Title: Gallus gallus SDHA (Succinate dehydrogenase [ubiquinone] flavoprotein subunit, mitochondrial) [Q9YHT1]

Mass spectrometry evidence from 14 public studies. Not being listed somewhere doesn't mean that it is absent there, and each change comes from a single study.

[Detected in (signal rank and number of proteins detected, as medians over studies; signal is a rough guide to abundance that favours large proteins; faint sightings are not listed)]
* bursa of Fabricius (Gallus gallus with Reticuloendotheliosis virus); #310 of 5600 (1 study)
* DT40 cells; #360 of 5100 (2 studies, 270 to 450)
* liver; #290 of 3300 (2 studies, 240 to 340)
* breast muscle; #200 of 840 (2 studies, 190 to 210)
* skeletal muscle; #240 of 1000 (1 study)
* brain; #720 of 6300 (1 study)
* midbrain; #710 of 5800 (1 study)
* chondrogenic micromass culture; #810 of 5900 (1 study)
* DF-1 cells; #700 of 2800 (1 study)
* DF-1 cells (Gallus gallus with Infectious bursal disease virus); #750 of 2900 (1 study)
* embryonic fibroblasts; #750 of 2300 (1 study)

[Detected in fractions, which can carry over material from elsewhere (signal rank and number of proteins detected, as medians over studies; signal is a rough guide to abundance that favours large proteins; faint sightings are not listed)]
* pectoralis major muscle, sarcoplasmic reticulum; #70 of 1700 (1 study)
* DT40 cells, chromatin; #1600 of 5700 (1 study)

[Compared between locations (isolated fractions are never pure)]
* Gallus gallus embryo cells | migrasomes (trypsin) vs cell body | 2.8× higher (n=2)